Title: Compounds identified in mouse feces from a Salmonella infection study

Fecal pellets were collected from mice in a study of how the immune receptor CRTAM shapes the balance between gut microbes and the intestinal immune system, both at steady state and during enteric Salmonella infection. Samples from healthy animals and from infected animals at different days were analysed together by reversed-phase LC-MS/MS. Compounds were named by matching fragmentation spectra to reference libraries, so the list is a partial inventory, not a full metabolome.

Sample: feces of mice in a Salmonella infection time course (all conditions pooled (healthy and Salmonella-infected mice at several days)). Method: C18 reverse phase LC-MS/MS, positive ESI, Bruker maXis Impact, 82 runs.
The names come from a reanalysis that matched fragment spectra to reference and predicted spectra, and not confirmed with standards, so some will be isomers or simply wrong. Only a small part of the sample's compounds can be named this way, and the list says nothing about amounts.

Metabolite	Runs found in
Tryptophan	81/82
Tyrosine	62/82
Oxindole-3-acetic acid	58/82
Equol	39/82
12-Ketolithocholic acid	30/82
Diferuloylputrescine	28/82
Dicoumaroylspermidine	21/82
N6-Threonylcarbamoyladenosine	21/82
Adenine	20/82
Nicotinic acid	16/82
N6-Succinyladenosine	14/82
Glutamic acid	12/82
Isoschaftoside	11/82
Indolelactic acid	8/82
Thiamine	7/82
Xanthurenic acid	7/82
Riboflavin	6/82
Lumichrome	5/82
Tyr-Tyr	5/82
Tyramine	5/82

Many of the identified compounds come from plant material in the chow or from its bacterial processing, including equol, which gut bacteria make from the soy isoflavone daidzein, the phenolamides diferuloylputrescine and dicoumaroylspermidine, and the flavone glycoside isoschaftoside. Tryptophan and several of its breakdown products were found, among them oxindole-3-acetic acid, indolelactic acid and xanthurenic acid, alongside the microbially modified bile acid 12-ketolithocholic acid. Spectral library matches cannot always tell isomers apart, so individual names should be read as likely assignments.